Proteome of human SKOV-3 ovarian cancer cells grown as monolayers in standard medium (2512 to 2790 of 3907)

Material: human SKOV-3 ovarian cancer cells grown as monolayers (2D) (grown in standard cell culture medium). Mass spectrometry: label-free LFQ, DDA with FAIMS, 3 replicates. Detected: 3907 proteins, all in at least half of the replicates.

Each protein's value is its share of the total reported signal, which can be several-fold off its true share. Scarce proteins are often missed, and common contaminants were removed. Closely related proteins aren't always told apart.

- MTX1 (Metaxin-1); 25 ppm
- C11orf68 (UPF0696 protein C11orf68); 25 ppm
- CSNK1D (Casein kinase I isoform delta); 25 ppm
- NACC1 (Nucleus accumbens-associated protein 1); 25 ppm
- HBS1L (HBS1-like protein); 25 ppm, seen in 2 of 3
- TCF12 (Transcription factor 12); 25 ppm
- PPP3R1 (Calcineurin subunit B type 1); 25 ppm
- LRATD2 (Protein LRATD2); 25 ppm
- BCKDHA (2-oxoisovalerate dehydrogenase subunit alpha, mitochondrial); 25 ppm
- HSPA4L (Heat shock 70 kDa protein 4L); 25 ppm
- TMED7 (Transmembrane emp24 domain-containing protein 7); 25 ppm
- RBP1 (Retinol-binding protein 1); 25 ppm
- ARID1B (AT-rich interactive domain-containing protein 1B); 25 ppm
- PTPN14 (Tyrosine-protein phosphatase non-receptor type 14); 25 ppm
- CDC73 (Parafibromin); 25 ppm
- SCCPDH (Saccharopine dehydrogenase-like oxidoreductase); 25 ppm
- WNT7A (Protein Wnt-7a); 25 ppm
- BUB1B (Mitotic checkpoint serine/threonine-protein kinase BUB1 beta); 25 ppm
- HDDC2 (5'-deoxynucleotidase HDDC2); 25 ppm
- ZNF346 (Zinc finger protein 346); 25 ppm
- PSMG1 (Proteasome assembly chaperone 1); 25 ppm
- NNT (NAD(P) transhydrogenase, mitochondrial); 25 ppm
- ADO (2-aminoethanethiol dioxygenase); 25 ppm
- EIF4ENIF1 (Eukaryotic translation initiation factor 4E transporter); 25 ppm
- LPCAT1 (Lysophosphatidylcholine acyltransferase 1); 25 ppm
- ASMTL (Probable bifunctional dTTP/UTP pyrophosphatase/methyltransferase protein); 25 ppm
- ATP5MG (ATP synthase F(0) complex subunit g, mitochondrial); 25 ppm
- SAP130 (Histone deacetylase complex subunit SAP130); 25 ppm
- HINT3 (Adenosine 5'-monophosphoramidase HINT3); 25 ppm
- NAA35 (N-alpha-acetyltransferase 35, NatC auxiliary subunit); 25 ppm
- PTK2 (Focal adhesion kinase 1); 24 ppm
- FDX1 (Adrenodoxin, mitochondrial); 24 ppm
- RRM2 (Ribonucleoside-diphosphate reductase subunit M2); 24 ppm, seen in 2 of 3
- TBC1D9B (TBC1 domain family member 9B); 24 ppm
- SEMA4B (Semaphorin-4B); 24 ppm
- PRRC1 (Protein PRRC1); 24 ppm
- JUN (Transcription factor Jun); 24 ppm
- MRPS16 (Small ribosomal subunit protein bS16m); 24 ppm
- MRPL50 (Large ribosomal subunit protein mL50); 24 ppm
- NCOR1 (Nuclear receptor corepressor 1); 24 ppm
- GALNT1 (Polypeptide N-acetylgalactosaminyltransferase 1); 24 ppm
- PPP4R3A (Serine/threonine-protein phosphatase 4 regulatory subunit 3A); 24 ppm
- SNX12 (Sorting nexin-12); 24 ppm
- TRIM16 (Tripartite motif-containing protein 16); 24 ppm, seen in 2 of 3
- MPST (3-mercaptopyruvate sulfurtransferase); 24 ppm
- CNOT3 (CCR4-NOT transcription complex subunit 3); 24 ppm
- FTO (Alpha-ketoglutarate-dependent dioxygenase FTO); 24 ppm
- RRAD (GTP-binding protein RAD); 24 ppm
- AKAP8L (A-kinase anchor protein 8-like); 24 ppm
- ACSL4 (Long-chain-fatty-acid--CoA ligase 4); 24 ppm
- SH3PXD2B (SH3 and PX domain-containing protein 2B); 24 ppm
- TPM2 (Tropomyosin beta chain); 24 ppm
- CYB5B (Cytochrome b5 type B); 24 ppm
- ABCD3 (ATP-binding cassette sub-family D member 3); 24 ppm
- NCKAP1 (Nck-associated protein 1); 24 ppm
- SMAD4 (Mothers against decapentaplegic homolog 4); 24 ppm
- SUN1 (SUN domain-containing protein 1); 24 ppm
- GGH (Gamma-glutamyl hydrolase); 24 ppm
- PREP (Prolyl endopeptidase); 24 ppm
- CDC20 (Cell division cycle protein 20 homolog); 24 ppm
- BCAM (Basal cell adhesion molecule); 24 ppm
- ASF1A (Histone chaperone ASF1A); 24 ppm
- RNF181 (E3 ubiquitin-protein ligase RNF181); 24 ppm
- MAP1LC3B/MAP1LC3B2 (Microtubule-associated protein 1 light chain 3 beta); 24 ppm
- DNAJC2 (DnaJ homolog subfamily C member 2); 24 ppm
- SCO2 (Protein SCO2 homolog, mitochondrial); 24 ppm
- DIS3 (Exosome complex exonuclease RRP44); 24 ppm
- NEK7 (Serine/threonine-protein kinase Nek7); 24 ppm
- RTF2 (Replication termination factor 2); 24 ppm
- MRPL49 (Large ribosomal subunit protein mL49); 24 ppm
- VPS37A (Vacuolar protein sorting-associated protein 37A); 24 ppm
- EMC8 (ER membrane protein complex subunit 8); 24 ppm
- TIAL1 (Nucleolysin TIAR); 24 ppm
- CISD1 (CDGSH iron-sulfur domain-containing protein 1); 24 ppm
- NDC1 (Nucleoporin NDC1); 24 ppm
- PLCD3 (1-phosphatidylinositol 4,5-bisphosphate phosphodiesterase delta-3); 24 ppm
- BAIAP2L1 (BAR/IMD domain-containing adapter protein 2-like 1); 24 ppm
- DPP9 (Dipeptidyl peptidase 9); 24 ppm
- DCLK1 (Serine/threonine-protein kinase DCLK1); 24 ppm
- TBCEL (Tubulin-specific chaperone cofactor E-like protein); 24 ppm
- CARS1 (Cysteine--tRNA ligase, cytoplasmic); 24 ppm
- RAB32 (Ras-related protein Rab-32); 24 ppm
- RRP7A/RRP7BP (Ribosomal RNA-processing protein 7 homolog A); 24 ppm
- CUX1 (Homeobox protein cut-like 1); 24 ppm
- CNOT1 (CCR4-NOT transcription complex subunit 1); 24 ppm
- POP1 (Ribonucleases P/MRP protein subunit POP1); 24 ppm
- FAM83H (Protein FAM83H); 24 ppm
- SRM (Spermidine synthase); 24 ppm
- ATP6V0D1 (V-type proton ATPase subunit d 1); 23 ppm
- TYMP (Thymidine phosphorylase); 23 ppm
- PPWD1 (Peptidylprolyl isomerase domain and WD repeat-containing protein 1); 23 ppm
- VAV2 (Guanine nucleotide exchange factor VAV2); 23 ppm
- EXOSC4 (Exosome complex component RRP41); 23 ppm
- POLR2K (DNA-directed RNA polymerases I, II, and III subunit RPABC4); 23 ppm
- NDUFB3 (NADH dehydrogenase [ubiquinone] 1 beta subcomplex subunit 3); 23 ppm
- PKP2 (Plakophilin-2); 23 ppm
- FOSL2 (Fos-related antigen 2); 23 ppm
- LSG1 (Large subunit GTPase 1 homolog); 23 ppm
- BPHL (Serine hydrolase BPHL); 23 ppm
- NSUN4 (5-cytosine rRNA methyltransferase NSUN4); 23 ppm
- UBE3A (Ubiquitin-protein ligase E3A); 23 ppm
- MRPS26 (Small ribosomal subunit protein mS26); 23 ppm
- ECPAS (Proteasome adapter and scaffold protein ECM29); 23 ppm
- CCNB1 (G2/mitotic-specific cyclin-B1); 23 ppm
- UNK (RING finger protein unkempt homolog); 23 ppm
- STRBP (Spermatid perinuclear RNA-binding protein); 23 ppm
- NOB1 (RNA-binding protein NOB1); 23 ppm, seen in 2 of 3
- ACO1 (Cytoplasmic aconitate hydratase); 23 ppm
- SPAG1 (Sperm-associated antigen 1); 23 ppm
- NUP133 (Nuclear pore complex protein Nup133); 23 ppm, seen in 2 of 3
- RMDN3 (Regulator of microtubule dynamics protein 3); 23 ppm
- STK3 (Serine/threonine-protein kinase 3); 23 ppm
- GPS1 (COP9 signalosome complex subunit 1); 23 ppm
- PAPOLA (Poly(A) polymerase alpha); 23 ppm
- MRTFB (Myocardin-related transcription factor B); 23 ppm
- POLR1E (DNA-directed RNA polymerase I subunit RPA49); 23 ppm
- PREB (Guanine nucleotide-exchange factor SEC12); 23 ppm
- C5orf24 (UPF0461 protein C5orf24); 23 ppm
- SPTY2D1 (Protein SPT2 homolog); 23 ppm
- DGCR8 (Microprocessor complex subunit DGCR8); 23 ppm
- LRBA (Lipopolysaccharide-responsive and beige-like anchor protein); 23 ppm
- HMGN5 (High mobility group nucleosome-binding domain-containing protein 5); 23 ppm
- STX4 (Syntaxin-4); 23 ppm
- GBP5 (Guanylate-binding protein 5); 23 ppm
- DCAF13 (DDB1- and CUL4-associated factor 13); 23 ppm
- BID (BH3-interacting domain death agonist); 23 ppm, seen in 2 of 3
- SAMHD1 (Deoxynucleoside triphosphate triphosphohydrolase SAMHD1); 23 ppm
- GLA (Alpha-galactosidase A); 22 ppm
- TCF20 (Transcription factor 20); 22 ppm
- NMD3 (60S ribosomal export protein NMD3); 22 ppm
- NAA38 (N-alpha-acetyltransferase 38, NatC auxiliary subunit); 22 ppm
- GUK1 (Guanylate kinase); 22 ppm
- DMAP1 (DNA methyltransferase 1-associated protein 1); 22 ppm
- SAP30 (Histone deacetylase complex subunit SAP30); 22 ppm
- PLOD3 (Multifunctional procollagen lysine hydroxylase and glycosyltransferase LH3); 22 ppm
- PHAX (Phosphorylated adapter RNA export protein); 22 ppm
- IMPA2 (Inositol monophosphatase 2); 22 ppm, seen in 2 of 3
- CELSR2 (Cadherin EGF LAG seven-pass G-type receptor 2); 22 ppm
- DHX38 (Pre-mRNA-splicing factor ATP-dependent RNA helicase PRP16); 22 ppm
- PDCD10 (Programmed cell death protein 10); 22 ppm
- LGMN (Legumain); 22 ppm
- BCR (Breakpoint cluster region protein); 22 ppm
- POLR2C (DNA-directed RNA polymerase II subunit RPB3); 22 ppm
- UMPS (Uridine 5'-monophosphate synthase); 22 ppm
- MAP2K2 (Dual specificity mitogen-activated protein kinase kinase 2); 22 ppm
- AIDA (Axin interactor, dorsalization-associated protein); 22 ppm
- POLD3 (DNA polymerase delta subunit 3); 22 ppm
- ARHGAP35 (Rho GTPase-activating protein 35); 22 ppm
- PNO1 (RNA-binding protein PNO1); 22 ppm
- MRPS11 (Small ribosomal subunit protein uS11m); 22 ppm
- IGFBP3 (Insulin-like growth factor-binding protein 3); 22 ppm
- PIP4K2B (Phosphatidylinositol 5-phosphate 4-kinase type-2 beta); 22 ppm
- LMF2 (Lipase maturation factor 2); 22 ppm
- CENPB (Major centromere autoantigen B); 22 ppm
- NMI (N-myc-interactor); 22 ppm, seen in 2 of 3
- ZNF330 (Zinc finger protein 330); 22 ppm
- PRKCI (Protein kinase C iota type); 22 ppm, seen in 2 of 3
- EIF2AK4 (eIF-2-alpha kinase GCN2); 22 ppm
- STX12 (Syntaxin-12); 22 ppm, seen in 2 of 3
- NUDT15 (Nucleotide triphosphate diphosphatase NUDT15); 22 ppm
- CEP170B (Centrosomal protein of 170 kDa protein B); 22 ppm
- ZC3H7B (Zinc finger CCCH domain-containing protein 7B); 22 ppm
- MKRN2 (E3 ubiquitin-protein ligase makorin-2); 22 ppm
- TMEM9 (Proton-transporting V-type ATPase complex assembly regulator TMEM9); 22 ppm
- DCUN1D5 (DCN1-like protein 5); 22 ppm
- PTRH1 (Peptidyl-tRNA hydrolase); 22 ppm
- XPO5 (Exportin-5); 22 ppm
- MRPS18B (Small ribosomal subunit protein mS40); 22 ppm
- SGSH (N-sulphoglucosamine sulphohydrolase); 22 ppm
- TNIP1 (TNFAIP3-interacting protein 1); 22 ppm
- BROX (BRO1 domain-containing protein BROX); 22 ppm
- TOLLIP (Toll-interacting protein); 22 ppm, seen in 2 of 3
- PHRF1 (PHD and RING finger domain-containing protein 1); 22 ppm
- GIT1 (ARF GTPase-activating protein GIT1); 22 ppm
- TAP2 (Antigen peptide transporter 2); 22 ppm
- DNAJC21 (DnaJ homolog subfamily C member 21); 21 ppm
- ARK2N (Protein ARK2N); 21 ppm
- NIPBL (Nipped-B-like protein); 21 ppm
- AAK1 (AP2-associated protein kinase 1); 21 ppm
- TLN2 (Talin-2); 21 ppm
- PPP2R3A (Serine/threonine-protein phosphatase 2A regulatory subunit B'' subunit alpha); 21 ppm
- ZNF512B (Zinc finger protein 512B); 21 ppm
- TRMT1 (tRNA (guanine(26)-N(2))-dimethyltransferase); 21 ppm
- TANC1 (Protein TANC1); 21 ppm
- TRMT1L (tRNA (guanine(27)-N(2))-dimethyltransferase); 21 ppm
- CHEK1 (Serine/threonine-protein kinase Chk1); 21 ppm
- USP25 (Ubiquitin carboxyl-terminal hydrolase 25); 21 ppm
- CTDP1 (RNA polymerase II subunit A C-terminal domain phosphatase); 21 ppm
- POU2F1/POU2F3/POU2F2 (POU domain, class 2, transcription factor 1); 21 ppm
- MRPL51 (Large ribosomal subunit protein mL51); 21 ppm, seen in 2 of 3
- COMMD2 (COMM domain-containing protein 2); 21 ppm
- ZNF148 (Zinc finger protein 148); 21 ppm
- TP53I3 (Quinone oxidoreductase PIG3); 21 ppm
- CUL4A (Cullin-4A); 21 ppm
- STK39 (STE20/SPS1-related proline-alanine-rich protein kinase); 21 ppm
- BUD31 (Protein BUD31 homolog); 21 ppm
- GAR1 (H/ACA ribonucleoprotein complex subunit 1); 21 ppm
- CRLF3 (Cytokine receptor-like factor 3); 21 ppm
- GCA (Grancalcin); 21 ppm
- PSMB3 (Proteasome subunit beta type-3); 21 ppm
- DNAJB2 (DnaJ homolog subfamily B member 2); 21 ppm
- DLGAP4 (Disks large-associated protein 4); 21 ppm
- LAMA5 (Laminin subunit alpha-5); 21 ppm
- PHF3 (PHD finger protein 3); 21 ppm
- CDCP1 (CUB domain-containing protein 1); 21 ppm
- NAXE (NAD(P)H-hydrate epimerase); 21 ppm, seen in 2 of 3
- SMC6 (Structural maintenance of chromosomes protein 6); 21 ppm, seen in 2 of 3
- KIF3A (Kinesin-like protein KIF3A); 21 ppm
- ARF4 (ADP-ribosylation factor 4); 21 ppm, seen in 2 of 3
- PAPSS2 (Bifunctional 3'-phosphoadenosine 5'-phosphosulfate synthase 2); 21 ppm
- CHD1 (Chromodomain-helicase-DNA-binding protein 1); 21 ppm
- Q6ZSR9 (Uncharacterized protein FLJ45252); 21 ppm
- RRAS2 (Ras-related protein R-Ras2); 21 ppm
- GPHN (Gephyrin); 21 ppm
- PPAN (Suppressor of SWI4 1 homolog); 21 ppm
- ACAA1 (3-ketoacyl-CoA thiolase, peroxisomal); 21 ppm
- PTTG1IP (Pituitary tumor-transforming gene 1 protein-interacting protein); 21 ppm, seen in 2 of 3
- HELLS (Lymphoid-specific helicase); 21 ppm
- GOLM2 (Protein GOLM2); 21 ppm
- RFK (Riboflavin kinase); 21 ppm
- MSRB3 (Methionine-R-sulfoxide reductase B3); 21 ppm
- MTHFD2 (Bifunctional methylenetetrahydrofolate dehydrogenase/cyclohydrolase, mitochondrial); 21 ppm
- DDX50 (ATP-dependent RNA helicase DDX50); 21 ppm
- PRPSAP1 (Phosphoribosyl pyrophosphate synthase-associated protein 1); 21 ppm
- FOXK1 (Forkhead box protein K1); 21 ppm
- EIF4EBP1 (Eukaryotic translation initiation factor 4E-binding protein 1); 21 ppm
- FUT8 (Alpha-(1,6)-fucosyltransferase); 21 ppm
- TMX3 (Protein disulfide-isomerase TMX3); 21 ppm
- BPNT2 (Golgi-resident adenosine 3',5'-bisphosphate 3'-phosphatase); 21 ppm
- GABPA (GA-binding protein alpha chain); 21 ppm
- NPC1 (NPC intracellular cholesterol transporter 1); 21 ppm
- OSBPL9 (Oxysterol-binding protein-related protein 9); 21 ppm
- RPIA (Ribose-5-phosphate isomerase); 21 ppm
- LRRC57 (Leucine-rich repeat-containing protein 57); 21 ppm
- ELOA (Elongin-A); 21 ppm
- RAP1A (Ras-related protein Rap-1A); 21 ppm, seen in 2 of 3
- SLC25A10 (Mitochondrial dicarboxylate carrier); 21 ppm
- DNASE2 (Deoxyribonuclease-2-alpha); 21 ppm
- EXOC7 (Exocyst complex component 7); 21 ppm
- GOSR1 (Golgi SNAP receptor complex member 1); 21 ppm
- FAM114A2 (Protein FAM114A2); 20 ppm
- MRPL33 (Large ribosomal subunit protein bL33m); 20 ppm, seen in 2 of 3
- MSRA (Mitochondrial peptide methionine sulfoxide reductase); 20 ppm
- FBN1 (Fibrillin-1); 20 ppm
- TIMM29 (Mitochondrial import inner membrane translocase subunit Tim29); 20 ppm
- MAP3K2 (Mitogen-activated protein kinase kinase kinase 2); 20 ppm
- NT5C3A (Cytosolic 5'-nucleotidase 3A); 20 ppm
- MT-CO2 (Cytochrome c oxidase subunit 2); 20 ppm
- PRPF31 (U4/U6 small nuclear ribonucleoprotein Prp31); 20 ppm
- NUP58 (Nucleoporin p58/p45); 20 ppm, seen in 2 of 3
- MRPS12 (Small ribosomal subunit protein uS12m); 20 ppm, seen in 2 of 3
- MTHFD1L (Monofunctional C1-tetrahydrofolate synthase, mitochondrial); 20 ppm
- CUL3 (Cullin-3); 20 ppm
- SIN3A (Paired amphipathic helix protein Sin3a); 20 ppm
- GINS3 (DNA replication complex GINS protein PSF3); 20 ppm
- WNK1 (Serine/threonine-protein kinase WNK1); 20 ppm
- UIMC1 (BRCA1-A complex subunit RAP80); 20 ppm
- CCN2 (CCN family member 2); 20 ppm
- CHCHD5 (Coiled-coil-helix-coiled-coil-helix domain-containing protein 5); 20 ppm
- MEAK7 (MTOR-associated protein MEAK7); 20 ppm
- THUMPD3 (tRNA (guanine(6)-N(2))-methyltransferase THUMP3); 20 ppm
- ECHDC3 (Enoyl-CoA hydratase domain-containing protein 3, mitochondrial); 20 ppm
- MGLL (Monoglyceride lipase); 20 ppm, seen in 2 of 3
- SELENOF (Selenoprotein F); 20 ppm
- CDK2AP1/CDK2AP2 (Cyclin-dependent kinase 2-associated protein 1); 20 ppm
- NOC2L (Nucleolar complex protein 2 homolog); 20 ppm
- NFX1 (Transcriptional repressor NF-X1); 20 ppm
- RMDN1 (Regulator of microtubule dynamics protein 1); 20 ppm
- TSC22D2 (TSC22 domain family protein 2); 20 ppm
- MMP24OS (Protein MMP24OS); 20 ppm
- KIF1B (Kinesin-like protein KIF1B); 20 ppm
- WAC (WW domain-containing adapter protein with coiled-coil); 20 ppm
- CMC2 (COX assembly mitochondrial protein 2 homolog); 20 ppm, seen in 2 of 3
- GNAQ (Guanine nucleotide-binding protein G(q) subunit alpha); 20 ppm
- GAK (Cyclin-G-associated kinase); 20 ppm
- AAMP (Angio-associated migratory cell protein); 20 ppm
- DBR1 (Lariat debranching enzyme); 20 ppm
- ARF5 (ADP-ribosylation factor 5); 20 ppm
- FNDC3A (Fibronectin type-III domain-containing protein 3A); 20 ppm